== CELE_Y46E12BL.2 – Ribosomal RNA-processing protein 12-like conserved domain-containing protein, Caenorhabditis elegans ==

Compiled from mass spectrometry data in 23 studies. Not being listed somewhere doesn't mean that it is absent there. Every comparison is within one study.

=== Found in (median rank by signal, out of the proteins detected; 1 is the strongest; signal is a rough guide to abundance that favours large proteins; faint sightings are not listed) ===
• gonad  rank 380 of 2500 (1 study)
• young adult  rank 720 of 4900 (3 studies, 440 to 1600)
• larva  rank 710 of 3300 (1 study)
• whole animal  rank 1000 of 4700 (4 studies, 680 to 1600)
• whole organism  rank 1600 of 4100 (6 studies, 1300 to 2400)
• adult worm  rank 1300 of 2100 (1 study)
• whole body  rank 2000 of 5100 (3 studies, 2000 to 2400)
• dauer larva  rank 1700 of 3100 (1 study)

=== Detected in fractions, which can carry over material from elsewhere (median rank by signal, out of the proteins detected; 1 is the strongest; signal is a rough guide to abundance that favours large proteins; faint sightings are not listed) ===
• whole animal, insoluble fraction  rank 980 of 3900 (1 study)

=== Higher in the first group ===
• whole daf-2(e1370) mutant Caenorhabditis elegans larvae | L3 larvae (exiting dauer) vs dauer larvae | 20-fold (n=3)
• insoluble fraction of lysate from non-synchronized hsp-17 deletion Caenorhabditis elegans heated at 37 °C | added Sip1 vs no added chaperone | 1.9-fold (n=4)

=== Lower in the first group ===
• single whole adult Caenorhabditis elegans worms | adult day 10 vs adult day 1 | 1.6-fold (n=10)
• single whole adult Caenorhabditis elegans worms | adult day 5 vs adult day 1 | 1.8-fold (n=11)
• whole L1 larvae of Caenorhabditis elegans lin-52(n771) mutants | UV-B (60 mJ/cm2, 6 h) vs mock treatment | 1.5-fold (n=5)
• insoluble protein aggregates from Caenorhabditis elegans | day 6 vs day 0, wild type | 4-fold (n=3)

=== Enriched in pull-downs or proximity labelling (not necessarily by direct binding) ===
• antiserum co-immunoprecipitations from lysate of mixed-stage Caenorhabditis elegans worms | Sip1 pull-down vs pre-immune serum control, at 20 °C | 3.5-fold (n=3)
• antiserum co-immunoprecipitations from lysate of mixed-stage Caenorhabditis elegans worms | Hsp16.2 pull-down vs pre-immune serum control, at 20 °C | 2.4-fold (n=3)
• TurboID proximity-labelling pull-downs from adult Caenorhabditis elegans | TurboID::NPP-14 pull-down vs TurboID::PIE-1 3'UTR control | 3.5-fold (n=3)

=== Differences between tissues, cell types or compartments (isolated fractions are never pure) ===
• Caenorhabditis elegans | gonad vs intestine, single-worm tissue | 87-fold higher (n=6)
• Caenorhabditis elegans | gonad vs intestine, tissue pooled from five worms | 4.5-fold higher (n=4)
• Caenorhabditis elegans | gonad vs intestine | 12-fold higher (n=3)